**Rattus norvegicus Enoyl-CoA delta isomerase 2 (Eci3) [Q5M884]**

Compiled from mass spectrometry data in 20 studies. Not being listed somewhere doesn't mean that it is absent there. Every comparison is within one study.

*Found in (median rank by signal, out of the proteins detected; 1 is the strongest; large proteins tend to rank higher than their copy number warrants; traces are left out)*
- kidney	#470 of 5100 (3 studies, 380 to 640)
- liver	#470 of 3500 (5 studies, 390 to 1200)
- liver microtissues	#320 of 880 (1 study)
- cultured neuronal cells	#1400 of 6300 (1 study)
- R28 cells	#1200 of 4200 (1 study)
- bone marrow mesenchymal stromal cells	#2300 of 7300 (1 study)
- ovary	#1400 of 2400 (1 study)
- Sertoli cells	#2000 of 4400 (1 study)
- cardiomyocytes	#2200 of 5500 (1 study)
- PC12 cells	#2100 of 3600 (1 study)
- neurointermediate lobe of pituitary	#4800 of 7300 (2 studies, 4300 to 5300)

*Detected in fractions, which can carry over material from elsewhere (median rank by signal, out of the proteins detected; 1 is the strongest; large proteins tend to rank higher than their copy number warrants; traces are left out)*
- juxtamedullary renal cortex, depleted of abundant proteins	#200 of 1500 (1 study)
- outer renal cortex, depleted of abundant proteins	#220 of 1500 (1 study)
- liver, microsomes	#1000 of 5400 (1 study)

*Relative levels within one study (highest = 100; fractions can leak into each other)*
- kidney 100, lung 4, testis 3
- kidney 100, liver 79, testis 12, brain 10

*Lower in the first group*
- liver of male Sprague-Dawley rats; pork protein diet vs casein diet: 1.8-fold (n=10)

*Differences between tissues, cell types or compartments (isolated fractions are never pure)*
- Rattus norvegicus; brain vs liver: 7.5-fold lower (n=3)
- Rattus norvegicus; lung vs kidney: 25-fold lower (n=4)
- Rattus norvegicus; testis vs kidney: 34-fold lower (n=4)
- Rattus norvegicus; testis vs liver: 6.1-fold lower (n=3)